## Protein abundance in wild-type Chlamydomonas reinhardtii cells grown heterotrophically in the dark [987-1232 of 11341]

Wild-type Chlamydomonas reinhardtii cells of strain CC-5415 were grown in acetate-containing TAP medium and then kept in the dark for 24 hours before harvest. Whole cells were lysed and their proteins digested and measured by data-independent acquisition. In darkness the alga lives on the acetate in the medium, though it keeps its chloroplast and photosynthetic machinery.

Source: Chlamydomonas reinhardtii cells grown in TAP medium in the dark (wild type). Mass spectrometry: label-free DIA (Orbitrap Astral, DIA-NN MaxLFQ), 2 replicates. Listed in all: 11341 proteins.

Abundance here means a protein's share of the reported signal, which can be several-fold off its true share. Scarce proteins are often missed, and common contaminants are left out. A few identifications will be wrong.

Cre06.g251500_4532.1.p: 0.014%; Uncharacterized protein (CHLRE_02g099150v5): 0.014%; chorismate mutase (CHLRE_03g155200v5): 0.014%; Uncharacterized protein (CHLRE_12g513950v5): 0.014%; Proteasome subunit alpha type (CHLRE_08g373250v5): 0.014%; thioredoxin-disulfide reductase (NADPH) (CHLRE_08g368400v5): 0.014%; Dihydroorotase, mitochondrial (CHLRE_11g467550v5): 0.014%; Thioredoxin domain-containing protein (CHLRE_05g243050v5): 0.014%; pyruvate decarboxylase (CHLRE_03g165700v5): 0.014%; Dynein 8 kDa light chain, flagellar outer arm (Q39580): 0.014%; Uncharacterized protein (CHLRE_07g316000v5): 0.014%; Pherophorin domain-containing protein (CHLRE_02g094450v5): 0.014%; Peptidase M20 dimerisation domain-containing protein (CHLRE_12g508500v5): 0.014%; VWFA domain-containing protein (CHLRE_09g401900v5): 0.014%; CreCp.g802265_4532.1.p: 0.014%; Uncharacterized protein (CHLRE_07g314650v5): 0.014%; Proteasome subunit beta (CHLRE_26g756797v5): 0.014%; Uncharacterized protein (CHLRE_01g028850v5): 0.014%.
Serine/threonine protein phosphatase 2A regulatory subunit (CHLRE_13g567800v5): 0.014%; Cre09.g388800_4532.1.p: 0.014%; Uncharacterized protein (CHLRE_05g233305v5): 0.014%; YCII-related domain-containing protein (CHLRE_07g325755v5): 0.014%; Homoserine kinase (CHLRE_02g082250v5): 0.014%; Cre12.g507650_4532.1.p: 0.014%; alcohol dehydrogenase (NADP(+)) (CHLRE_14g623650v5): 0.014%; NADH dehydrogenase [ubiquinone] 1 alpha subcomplex subunit 12 (CHLRE_11g467767v5): 0.014%; non-specific serine/threonine protein kinase (CHLRE_12g549750v5): 0.014%; Uncharacterized protein (CHLRE_02g141100v5): 0.014%; Uncharacterized protein (CHLRE_11g467769v5): 0.014%; Vesicle-fusing ATPase (CHLRE_10g461250v5): 0.014%; isoleucine--tRNA ligase (CHLRE_16g651750v5): 0.014%; Uncharacterized protein (CHLRE_02g091550v5): 0.014%; Mitochondrial NADH:ubiquinone oxidoreductase 19 kDa subunit (CHLRE_02g100200v5): 0.014%; Cre01.g052250_4532.1.p: 0.014%; T-complex protein 1 subunit alpha (CHLRE_10g439100v5): 0.014%; Translation machinery associated TMA7 (CHLRE_10g438600v5): 0.014%.
Pherophorin domain-containing protein (CHLRE_17g710300v5): 0.014%; Peptidase M3A/M3B catalytic domain-containing protein (CHLRE_01g023350v5): 0.014%; Protein kinase domain-containing protein (CHLRE_10g457700v5): 0.014%; MI domain-containing protein (CHLRE_17g696250v5): 0.014%; Uncharacterized protein (CHLRE_10g428200v5): 0.014%; Serine/threonine-protein phosphatase (CHLRE_09g391023v5): 0.013%; ATPase ARSA2 (ARSA2): 0.013%; Elongation factor Tu (CHLRE_06g259150v5): 0.013%; Cre06.g275900_4532.1.p: 0.013%; Uncharacterized protein (CHLRE_06g278195v5): 0.013%; 1,4-alpha-glucan branching enzyme (CHLRE_08g373450v5): 0.013%; Cre10.g459200_4532.1.p: 0.013%; Uncharacterized protein (CHLRE_06g250950v5): 0.013%; PCI domain-containing protein (CHLRE_17g708300v5): 0.013%; 3-hydroxyacyl-[acyl-carrier-protein] dehydratase (CHLRE_03g208050v5): 0.013%; NADH dehydrogenase [ubiquinone] flavoprotein 1, mitochondrial (CHLRE_10g422600v5): 0.013%; Chromatin target of PRMT1 protein C-terminal domain-containing protein (CHLRE_13g577900v5): 0.013%; Leucine--tRNA ligase (CHLRE_06g293582v5): 0.013%.
SAM domain-containing protein (CHLRE_10g419950v5): 0.013%; Uncharacterized protein (CHLRE_03g145247v5): 0.013%; Uncharacterized protein (CHLRE_17g722750v5): 0.013%; EF-hand domain-containing protein (CHLRE_03g150300v5): 0.013%; Uncharacterized protein (CHLRE_03g176100v5): 0.013%; Proteasome subunit alpha type (CHLRE_17g724350v5): 0.013%; VHS domain-containing protein (CHLRE_13g585100v5): 0.013%; ATP citrate synthase (CHLRE_02g088600v5): 0.013%; AAA+ ATPase domain-containing protein (CHLRE_13g603225v5): 0.013%; Cre09.g396600_4532.1.p: 0.013%; indole-3-glycerol-phosphate synthase (CHLRE_13g602350v5): 0.013%; Uncharacterized protein (CHLRE_06g259100v5): 0.013%; Elongation factor Tu, chloroplastic (CHLRE_17g737250v5): 0.013%; Phosphoenolpyruvate carboxylase 1 (Ppc1): 0.013%; Uncharacterized protein (CHLRE_03g166050v5): 0.013%; Caltractin (CHLRE_03g210177v5): 0.013%; SPX domain-containing protein (CHLRE_06g251650v5): 0.013%; Pherophorin domain-containing protein (CHLRE_11g468359v5): 0.013%.
Cre03.g156600_4532.1.p: 0.013%; Uroporphyrinogen decarboxylase (CHLRE_02g073700v5): 0.013%; Lupus La protein (CHLRE_17g724200v5): 0.013%; Calcium/calmodulin-dependent protein kinase II association-domain domain-containing protein (CHLRE_07g327350v5): 0.013%; EndoU domain-containing protein (CHLRE_14g631900v5): 0.013%; glutamate--tRNA ligase (CHLRE_11g467547v5): 0.013%; RRM domain-containing protein (CHLRE_01g026450v5): 0.013%; FK506-binding protein (CHLRE_14g616100v5): 0.013%; Uncharacterized protein (CHLRE_11g481500v5): 0.013%; Uncharacterized protein (CHLRE_12g484700v5): 0.013%; Pherophorin domain-containing protein (CHLRE_06g263700v5): 0.013%; RNA helicase (CHLRE_01g021600v5): 0.013%; DNA/RNA-binding protein Alba-like domain-containing protein (CHLRE_09g409500v5): 0.013%; Aminotransferase class I/classII large domain-containing protein (CHLRE_02g147302v5): 0.013%; Phosphomannomutase (CHLRE_14g626900v5): 0.013%; Uncharacterized protein (CHLRE_02g080600v5): 0.013%; histidinol-phosphate transaminase (CHLRE_16g672385v5): 0.013%; DEK-C domain-containing protein (CHLRE_12g513150v5): 0.013%.
Elongation factor EF-3 (CHLRE_14g615950v5): 0.013%; Lipoyl-binding domain-containing protein (CHLRE_03g185600v5): 0.012%; tRNA-binding domain-containing protein (CHLRE_07g326950v5): 0.012%; 40S ribosomal protein S21 (CHLRE_03g203450v5): 0.012%; glutamine--tRNA ligase (CHLRE_14g614900v5): 0.012%; Transmembrane 9 superfamily member (CHLRE_12g494350v5): 0.012%; Peptidyl-prolyl cis-trans isomerase (CHLRE_12g544150v5): 0.012%; peptidylprolyl isomerase (CHLRE_12g534700v5): 0.012%; Uncharacterized protein (CHLRE_16g688050v5): 0.012%; Glutathione S-transferase (CHLRE_05g247550v5): 0.012%; Regulator of chromosome condensation (CHLRE_17g742200v5): 0.012%; CreCp.g802271_4532.1.p: 0.012%; Cre06.g800703_4532.1.p: 0.012%; Uncharacterized protein (CHLRE_03g179800v5): 0.012%; 3'(2'),5'-bisphosphate nucleotidase 1 (CHLRE_08g376100v5): 0.012%; Clathrin adaptor alpha/beta/gamma-adaptin appendage Ig-like subdomain domain-containing protein (CHLRE_12g488850v5): 0.012%; Cre17.g802021_4532.1.p: 0.012%; glutathione-disulfide reductase (CHLRE_09g396252v5): 0.012%.
Uncharacterized protein (CHLRE_09g392692v5): 0.012%; Proteasome subunit alpha type (CHLRE_01g030850v5): 0.012%; Uncharacterized protein (CHLRE_06g278125v5): 0.012%; Isocitrate lyase (CHLRE_03g149250v5): 0.012%; Uncharacterized protein (CHLRE_10g418450v5): 0.012%; Cre03.g800362_4532.1.p: 0.012%; Uncharacterized protein (CHLRE_01g038600v5): 0.012%; Uncharacterized protein (CHLRE_16g670973v5): 0.012%; Uncharacterized protein (CHLRE_12g516450v5): 0.012%; Uncharacterized protein (CHLRE_06g259450v5): 0.012%; Uncharacterized protein (CHLRE_12g550400v5): 0.012%; Eukaryotic translation initiation factor 5B (CHLRE_02g078100v5): 0.012%; Mitochondrial NADH:ubiquinone oxidoreductase 10 kDa subunit (CHLRE_13g571150v5): 0.012%; Uncharacterized protein (CHLRE_12g528700v5): 0.012%; Thiamine pyrimidine synthase (CHLRE_07g332450v5): 0.012%; Uncharacterized protein (CHLRE_03g175500v5): 0.012%; Probable acetate kinase (CHLRE_17g709850v5): 0.012%; Cre01.g018800_4532.1.p: 0.012%.
Uncharacterized protein (CHLRE_12g532100v5): 0.012%; phenylalanine--tRNA ligase (CHLRE_02g079600v5): 0.012%; Uncharacterized protein (CHLRE_03g178400v5): 0.012%; Prefoldin subunit 6 (CHLRE_12g502750v5): 0.012%; Pherophorin domain-containing protein (CHLRE_17g717950v5): 0.012%; Mitogen-activated protein kinase (CHLRE_12g508900v5): 0.012%; Uncharacterized protein (CHLRE_02g142126v5): 0.012%; RNA helicase (CHLRE_12g526850v5): 0.012%; Uncharacterized protein (CHLRE_17g708750v5): 0.012%; Isopropylmalate dehydrogenase-like domain-containing protein (CHLRE_17g728800v5): 0.012%; AAA+ ATPase domain-containing protein (CHLRE_07g329700v5): 0.012%; Uncharacterized protein (CHLRE_13g586916v5): 0.012%; Uncharacterized protein (CHLRE_11g482900v5): 0.012%; Uncharacterized protein (CHLRE_12g551900v5): 0.012%; Protein kinase domain-containing protein (CHLRE_12g511850v5): 0.012%; RRM domain-containing protein (CHLRE_10g462250v5): 0.012%; Cre02.g800236_4532.1.p: 0.012%; MPN domain-containing protein (CHLRE_01g011500v5): 0.012%.
Mitochondrial NADH:ubiquinone oxidoreductase 13 kDa subunit (CHLRE_03g204650v5): 0.012%; Uncharacterized protein (CHLRE_11g467400v5): 0.012%; Uncharacterized protein (CHLRE_02g097650v5): 0.012%; Small nuclear ribonucleoprotein G (CHLRE_13g566050v5): 0.012%; CREG-like beta-barrel domain-containing protein (CHLRE_12g520200v5): 0.012%; Luc7-like protein (CHLRE_14g621300v5): 0.012%; peptidylprolyl isomerase (CHLRE_01g001750v5): 0.012%; Cytochrome P450 (CHLRE_01g027550v5): 0.012%; isoamylase (CHLRE_03g207713v5): 0.012%; Ubiquitin-like domain-containing protein (CHLRE_12g554750v5): 0.012%; Uncharacterized protein (CHLRE_12g544752v5): 0.012%; Cre13.g585150_4532.1.p: 0.011%; Cre09.g396300_4532.1.p: 0.011%; RRM domain-containing protein (CHLRE_12g544050v5): 0.011%; Peptidase M11 gametolysin domain-containing protein (CHLRE_03g144564v5): 0.011%; 3-hydroxyisobutyrate dehydrogenase (CHLRE_14g630859v5): 0.011%; Pyrrolo-quinoline quinone repeat domain-containing protein (CHLRE_01g017600v5): 0.011%; Uncharacterized protein (CHLRE_05g247950v5): 0.011%.
tRNA-binding domain-containing protein (CHLRE_03g145967v5): 0.011%; RNA helicase (CHLRE_03g199647v5): 0.011%; phenylalanine--tRNA ligase (CHLRE_13g603900v5): 0.011%; protein-serine/threonine phosphatase (CHLRE_09g410600v5): 0.011%; pyruvate, phosphate dikinase (CHLRE_17g734548v5): 0.011%; EF-hand domain-containing protein (CHLRE_02g111700v5): 0.011%; Lumazine-binding domain-containing protein (CHLRE_06g296600v5): 0.011%; pyruvate dehydrogenase (NADP(+)) (CHLRE_02g095137v5): 0.011%; Uncharacterized protein (CHLRE_13g567450v5): 0.011%; 3-oxoacyl-[acyl-carrier-protein] synthase (CHLRE_07g335300v5): 0.011%; Uncharacterized protein (CHLRE_06g250450v5): 0.011%; Uncharacterized protein (CHLRE_17g698450v5): 0.011%; Cupin type-2 domain-containing protein (CHLRE_07g349250v5): 0.011%; GBF-interacting protein 1 N-terminal domain-containing protein (CHLRE_09g397549v5): 0.011%; Glycerol-3-phosphate dehydrogenase [NAD(+)] (CHLRE_10g421700v5): 0.011%; Cre07.g330200_4532.1.p: 0.011%; VDE lipocalin domain-containing protein (CHLRE_09g388060v5): 0.011%; Uncharacterized protein (CHLRE_02g078507v5): 0.011%.
Small nuclear ribonucleoprotein Sm D2 (CHLRE_10g453450v5): 0.011%; Uncharacterized protein (CHLRE_16g659350v5): 0.011%; ATP-dependent Clp protease proteolytic subunit (CHLRE_14g619100v5): 0.011%; Prostaglandin E synthase 2 (CHLRE_07g319100v5): 0.011%; ribose-phosphate diphosphokinase (CHLRE_08g378850v5): 0.011%; Isochorismatase-like domain-containing protein (CHLRE_09g403034v5): 0.011%; Uncharacterized protein (CHLRE_16g687300v5): 0.011%; Uncharacterized protein (CHLRE_12g546600v5): 0.011%; shikimate kinase (CHLRE_10g436350v5): 0.011%; Cre01.g800000_4532.1.p: 0.011%; oligopeptidase A (CHLRE_13g572900v5): 0.011%; Uncharacterized protein (CHLRE_06g302700v5): 0.011%; Uncharacterized protein (CHLRE_13g602450v5): 0.011%; ABC transporter domain-containing protein (CHLRE_15g637761v5): 0.011%; Cre05.g240550_4532.1.p: 0.011%; Elongin-C (CHLRE_01g061442v5): 0.011%; Alkaline phosphatase (CHLRE_04g216700v5): 0.011%; Cre06.g800656_4532.1.p: 0.011%.
Carboxypeptidase (CHLRE_01g011300v5): 0.011%; Cre15.g801811_4532.1.p: 0.011%; Nudix hydrolase domain-containing protein (CHLRE_12g551800v5): 0.011%; Obg-like ATPase 1 (CHLRE_02g083600v5): 0.011%; Glutathione peroxidase-like peroxiredoxin GPX5 (GPX5): 0.011%; Uncharacterized protein (CHLRE_16g669650v5): 0.011%; Uncharacterized protein (CHLRE_03g203800v5): 0.011%; Flagellar-associated protein (CHLRE_02g095110v5): 0.011%; Ysc84 actin-binding domain-containing protein (CHLRE_06g264050v5): 0.011%; Coatomer subunit epsilon (CHLRE_13g592450v5): 0.011%; Uncharacterized protein (CHLRE_16g682800v5): 0.011%; Uncharacterized protein (CHLRE_03g144647v5): 0.011%; PHD-type domain-containing protein (CHLRE_05g247000v5): 0.011%; GPR1/FUN34/yaaH family protein (CHLRE_17g700750v5): 0.011%; Alpha-amylase (CHLRE_08g385500v5): 0.011%; NADH:ubiquinone reductase (non-electrogenic) (CHLRE_19g750547v5): 0.011%; Uncharacterized protein (CHLRE_03g145507v5): 0.011%; NADH dehydrogenase [ubiquinone] 1 beta subcomplex subunit 9 (CHLRE_11g467668v5): 0.011%.
Dolichyl-diphosphooligosaccharide--protein glycosyltransferase 48 kDa subunit (CHLRE_14g614100v5): 0.011%; RNA-binding S4 domain-containing protein (CHLRE_12g502950v5): 0.011%; Chromatin-remodelling complex ATPase ISWI2 (CHLRE_12g508150v5): 0.011%; Uncharacterized protein (CHLRE_02g095146v5): 0.011%; V-type proton ATPase subunit F (CHLRE_10g446550v5): 0.011%; Uncharacterized protein (CHLRE_16g655150v5): 0.011%; Serine/threonine-protein phosphatase 2A 55 kDa regulatory subunit B (CHLRE_01g055420v5): 0.011%; NADH-cytochrome b5 reductase (CHLRE_03g145547v5): 0.011%; Cre16.g801900_4532.1.p: 0.011%; PDZ domain-containing protein (CHLRE_12g498500v5): 0.011%; CR008 protein (CHLRE_03g169900v5): 0.011%; 3-hydroxyisobutyryl-CoA hydrolase (CHLRE_06g278215v5): 0.011%; peptidylprolyl isomerase (CHLRE_02g095122v5): 0.011%; Uncharacterized protein (CHLRE_05g230850v5): 0.011%; Uncharacterized protein (CHLRE_03g197350v5): 0.011%; Sm domain-containing protein (CHLRE_16g662300v5): 0.011%; K Homology domain-containing protein (CHLRE_16g672750v5): 0.011%; Uridine kinase (CHLRE_16g681850v5): 0.011%.
Uncharacterized protein (CHLRE_08g379200v5): 0.011%; FAD-binding FR-type domain-containing protein (CHLRE_09g401515v5): 0.011%; RRM domain-containing protein (CHLRE_07g352650v5): 0.011%; Nuclear/nucleolar GTPase 2 (CHLRE_07g340050v5): 0.011%; Uncharacterized protein (CHLRE_03g206750v5): 0.011%; ADP-ribosylglycohydrolase (CHLRE_11g477950v5): 0.01%; 26S proteasome non-ATPase regulatory subunit 2 homolog (CHLRE_16g676197v5): 0.01%; Clathrin light chain (CHLRE_03g155650v5): 0.01%; Uncharacterized protein (CHLRE_09g411200v5): 0.01%; leucine--tRNA ligase (CHLRE_13g578451v5): 0.01%; Uncharacterized protein (CHLRE_12g554850v5): 0.01%; CR019 protein (CHLRE_03g170450v5): 0.01%.